== Prolactin-7C1 (Prl7c1) in Mus musculus [Q9CRB5] ==

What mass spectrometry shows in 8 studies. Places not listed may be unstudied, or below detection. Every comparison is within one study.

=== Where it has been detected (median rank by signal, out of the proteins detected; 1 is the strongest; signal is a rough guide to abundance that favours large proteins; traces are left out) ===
pancreatic islets [no. 1400 of 8500 (2 studies, 490 to 2200)]
bone marrow-derived macrophages [no. 1900 of 7200 (2 studies, 650 to 3200)]

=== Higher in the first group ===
anti-CD3 restimulation (4.5 h) vs IL-2 maintained unstimulated, both untreated — mouse cytotoxic T lymphocytes (CD8+ effector T cells) expanded in culture — 1.8-fold (n=4)
Mycobacterium tuberculosis infection (MOI 5, 24 h) vs uninfected — J774.2 mouse macrophage cells — 2-fold (n=3)
poly(I:C) (10 µg/ml, 24 h) vs untrained — macrophages differentiated in culture from mouse Hoxb8 progenitors with M-CSF — 5.3-fold (n=4)

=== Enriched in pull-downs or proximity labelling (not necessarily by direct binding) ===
LysoTag lysosome IP vs mock IP, wild-type VPS35 — anti-HA pull-downs from immortalized mouse embryonic fibroblasts — 8.9-fold (n=6)